## BT_0409 – Putative short-chain dehydrogenase in Bacteroides thetaiotaomicron

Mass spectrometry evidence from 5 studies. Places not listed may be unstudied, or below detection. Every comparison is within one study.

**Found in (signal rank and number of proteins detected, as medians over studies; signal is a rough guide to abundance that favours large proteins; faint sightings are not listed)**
cultured cells (Bacteroides thetaiotaomicron with Agathobacter rectalis); no. 420 of 2000 (1 study)
cultured cells; no. 490 of 1900 (4 studies, 400 to 680)

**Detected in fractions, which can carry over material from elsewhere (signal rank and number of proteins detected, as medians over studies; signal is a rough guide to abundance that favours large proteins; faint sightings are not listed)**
cultured cells, membranes; no. 270 of 3200 (1 study)